Title: Mus musculus Hmbox1 Homeobox-containing protein 1

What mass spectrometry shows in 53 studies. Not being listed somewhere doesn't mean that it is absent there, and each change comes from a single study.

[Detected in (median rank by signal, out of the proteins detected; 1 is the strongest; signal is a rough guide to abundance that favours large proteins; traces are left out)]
  ovary  rank 1900 of 7900 (1 study)
  astrocytes  rank 2100 of 6200 (1 study)
  glomerular endothelial cells  rank 1700 of 4000 (1 study)
  glomerulus  rank 2600 of 7400 (2 studies, 1700 to 3500)
  microglia  rank 2800 of 7000 (3 studies, 2100 to 3600)
  hematopoietic progenitor cells  rank 2800 of 6600 (1 study)
  kidney glomerulus  rank 3500 of 8800 (1 study)
  liver endothelial cells  rank 2500 of 4100 (1 study)
  mini-oocytes  rank 3100 of 6000 (1 study)
  dorsal root ganglion  rank 3700 of 8800 (2 studies)
  neuroblastoma tumor  rank 3700 of 8200 (2 studies, 3100 to 4300)
  testis  rank 4100 of 9600 (2 studies, 2400 to 5800)
  hepatoma cells  rank 4100 of 8600 (1 study)
  neural progenitor cells  rank 3600 of 6300 (1 study)
  lung  rank 4100 of 7900 (7 studies, 1900 to 5200)
  glomeruli  rank 4500 of 9700 (1 study)
  spinal cord stem cell cultures  rank 3200 of 4900 (1 study)
  spleen  rank 4700 of 8300 (1 study)
  bone marrow inflammatory monocytes  rank 4200 of 6700 (1 study)
  liver sinusoidal endothelial cells  rank 4300 of 6500 (1 study)
  cortical neurons  rank 5000 of 8600 (1 study)
  MIN6 cells  rank 4900 of 8300 (1 study)
  T cells  rank 4300 of 6100 (1 study)
  anterior presomitic mesoderm  rank 4800 of 7500 (1 study)
  B16-F10 cells  rank 4800 of 7400 (1 study)
  hippocampal neurons  rank 5000 of 8000 (1 study)
  embryonic fibroblasts  rank 5300 of 8800 (1 study)
  bone marrow-derived macrophages  rank 5000 of 7800 (1 study)
  thymus  rank 5200 of 7900 (2 studies)
  fibroblasts  rank 5200 of 7900 (1 study)
  posterior presomitic mesoderm  rank 5000 of 7400 (1 study)
  somites  rank 5100 of 7500 (1 study)
  blood progenitor cells  rank 5700 of 8300 (1 study)
  brain  rank 6600 of 9900 (1 study)

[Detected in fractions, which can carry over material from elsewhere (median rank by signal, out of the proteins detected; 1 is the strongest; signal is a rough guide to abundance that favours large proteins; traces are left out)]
  brain, pericentric heterochromatin  rank 800 of 2800 (1 study)

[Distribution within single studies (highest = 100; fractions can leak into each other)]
  glomerular endothelial cells 100, mesangial cells 18
  microglia 100, cultured microglia 18, BV-2 cells 9
  fractions of neural stem cells: nucleus 100, whole 29, cytosol 4

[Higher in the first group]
  CD19+ B cells sorted from lymph nodes of adult C57BL/6 mice | LPS and IL-4 (24 h) vs naive | 4.1-fold (n=3)
  B cells purified from lymph nodes of adult C57BL/6 mice | anti-CD40 (40 h) vs naive | 4.5-fold (n=3)
  B cells purified from lymph nodes of adult C57BL/6 mice | anti-CD40 + IL-4 (40 h) vs naive | 8.2-fold (n=3)
  B cells purified from lymph nodes of adult C57BL/6 mice | anti-IgM (40 h) vs naive | 8.2-fold (n=3)
  B cells purified from lymph nodes of adult C57BL/6 mice | anti-IgM + anti-CD40 (40 h) vs naive | 6.3-fold (n=3); this study has 2 more such comparisons
  cultured dorsal root ganglion explants of adult wild-type mice | oxaliplatin (50 uM, 48 h) vs vehicle | 1.5-fold (n=4)
  sorted male germ cells from mouse testis | zygotene vs leptotene spermatocytes | 1.8-fold (n=3)
  sorted male germ cells from mouse testis | early diplotene vs late pachytene spermatocytes | 2.1-fold (n=3)

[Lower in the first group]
  membrane fraction of bone marrow cells from INR leukemic mice co-cultured with bone marrow endothelial cells | Compound 27 Elovl1 inhibitor (7 days) vs vehicle | quantified only in 7 d vehicle (n=3)
  brain of C57BL/6J mice | 4 weeks vs 1 week of age | 1.5-fold (n=9)
  EpCAM+ colonic epithelial cells sorted from distal colon of C57BL/6 mice | wild-type C. rodentium-attached cells (6 dpi) vs uninfected | 1.5-fold (n=3)
  EpCAM+ colonic epithelial cells sorted from distal colon of C57BL/6 mice | CRM12 C. rodentium-attached cells (6 dpi) vs uninfected | 1.4-fold (n=3)
  EpCAM+ colonic epithelial cells sorted from distal colon of C57BL/6 mice | C. rodentium-attached vs non-attached cells, wild-type infection at 6 dpi | 1.6-fold (n=3)
  EpCAM+ colonic epithelial cells sorted from distal colon of C57BL/6 mice | C. rodentium-attached vs non-attached cells, CRM12 infection at 6 dpi | 1.6-fold (n=3)
  mini-gut organoids grown from mouse Lgr5+ intestinal stem cells in Matrigel | differentiated enterocyte-like state (Wnt inhibition with IWP-2) vs crypt-like state (Wnt stimulation with CHIR99021) | quantified only in crypt-like (n=3)
  mini-gut organoids grown in Matrigel from mouse Lgr5+ intestinal stem cells | differentiated (Wnt inhibition, IWP-2) vs crypt-like (Wnt stimulation, CHIR99021) | quantified only in Crypt-like (n=3)
  kidney of C57BL/6J mice | 4 weeks vs 1 week of age | 1.8-fold (n=10)
  mouse macrophages in culture | Neisseria OMVs (50 µg/mL, 24 h) vs PBS | 2.6-fold (n=3)
  cultured primary mouse mast cells | IgE and IL-4 vs untreated | 1.9-fold (n=4)
  cultured primary mouse mast cells | IgE and IL-33 vs untreated | 1.6-fold (n=4)
  cultured primary mouse mast cells | IL-4 and IL-33 vs untreated | 2-fold (n=4)
  cultured primary mouse mast cells | IgE, IL-4 and IL-33 vs untreated | 2.2-fold (n=4)
  sorted male germ cells from mouse testis | early pachytene vs zygotene spermatocytes | 2.4-fold (n=3)

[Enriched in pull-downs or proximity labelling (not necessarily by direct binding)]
  BCR-ABL1 transformed mouse pre-B leukemia cells expressing Ikzf1 and Ikzf3 (non-targeting control CRISPR), anti-beta-catenin pull-downs vs BCR-ABL1 transformed mouse pre-B leukemia cells expressing Ikzf1 and Ikzf3 (non-targeting control CRISPR), anti-IgG control pull-downs | anti-beta-catenin pull-down vs IgG control pull-down, in wild-type cells | quantified only in WT beta-catenin IP (n=3)
  BCR-ABL1 transformed mouse pre-B leukemia cells with Ikzf1 and Ikzf3 dual CRISPR knockout, anti-beta-catenin pull-downs vs BCR-ABL1 transformed mouse pre-B leukemia cells with Ikzf1 and Ikzf3 dual CRISPR knockout, anti-IgG control pull-downs | anti-beta-catenin pull-down vs IgG control pull-down, in Ikzf1/Ikzf3 knockout cells | quantified only in KO beta-catenin IP (n=3)
  immunoprecipitates from BCR-ABL1-transformed mouse pre-B leukemia cells with inducible beta-catenin stabilization | anti-beta-catenin pull-down vs control IgG | quantified only in beta-catenin IP (n=3)

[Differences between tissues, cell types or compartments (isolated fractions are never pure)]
  Mus musculus | dorsal spinal cord vs dorsal root ganglia | 3.1-fold lower (n=6)
  Mus musculus nuclear extract | kidney vs liver, ZT4 | 2-fold higher (n=3)
  Mus musculus nuclear extract | lung vs liver, ZT10 | 4-fold higher (n=3)
  Mus musculus | mesangial cells vs endothelial cells | 4.9-fold lower (n=5)
  mouse neural stem cells | nucleus vs whole cell input | 3.5-fold higher (n=4)
  mouse neural stem cells | nucleus vs cytosol | 23-fold higher (n=4)
  Mus musculus | podocytes vs endothelial cells | 7.1-fold lower (n=5)

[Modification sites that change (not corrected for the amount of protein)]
  S170 phosphorylation (Q8BJA3): hippocampus of adult male C57BL/6N mice | pilocarpine-induced status epilepticus vs mock treatment, both 4 h after, diazepam given to both | 1.9-fold higher (n=4)